Ras-related protein Rab-18 (RAB18), Bos taurus

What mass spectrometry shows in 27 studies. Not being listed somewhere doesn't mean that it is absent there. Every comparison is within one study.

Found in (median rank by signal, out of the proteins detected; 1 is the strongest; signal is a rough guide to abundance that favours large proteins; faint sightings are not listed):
  milk somatic cells	#64 of 1500 (1 study)
  sour cream (microbial community with Bos taurus)	#52 of 400 (1 study)
  milk	#84 of 400 (3 studies, 31 to 160)
  Brie cheese (microbial community with Bos taurus)	#180 of 1400 (1 study)
  milk (Bos mutus with Bos taurus)	#100 of 410 (1 study)
  cottage cheese (microbial community with Bos taurus)	#160 of 700 (1 study)
  embryo	#340 of 1700 (1 study)
  4-6 cell embryo	#440 of 1600 (1 study)
  yogurt (microbial community with Bos taurus)	#290 of 580 (1 study)
  myoblasts	#840 of 4800 (1 study)
  8-12 cell embryo	#500 of 1600 (1 study)
  kidney	#920 of 5200 (1 study)
  submandibular gland	#730 of 3100 (1 study)
  corpus luteum	#600 of 1700 (1 study)
  oocytes	#450 of 840 (1 study)
  arcuate nucleus	#1100 of 4300 (1 study)
  cumulus cells	#880 of 2100 (1 study)
  cerebral cortex	#670 of 1200 (1 study)
  endometrial epithelial cells	#830 of 1700 (1 study)
  blastocyst	#970 of 2200 (2 studies, 790 to 1100)
  sperm	#1100 of 2100 (2 studies)
  rumen epithelium	#1500 of 3000 (1 study)
  testis	#1900 of 4400 (1 study)
  anterior pituitary	#2000 of 3800 (1 study)
  granulosa cells	#2200 of 4100 (1 study)

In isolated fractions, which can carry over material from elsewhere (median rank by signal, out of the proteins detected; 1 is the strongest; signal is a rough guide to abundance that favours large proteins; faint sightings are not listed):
  rod outer segments, membranes	#150 of 2900 (1 study)
  infant formula, extracellular vesicles	#63 of 480 (1 study)
  milk, extracellular vesicles	#68 of 490 (1 study)
  heart, mitochondria	#490 of 3500 (1 study)
  lens cortex, insoluble fraction	#360 of 1200 (1 study)

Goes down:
  corpus luteum of German Fleckvieh dairy cows; estrous cycle day 8-12 vs day 5-7: 1.5× (n=8)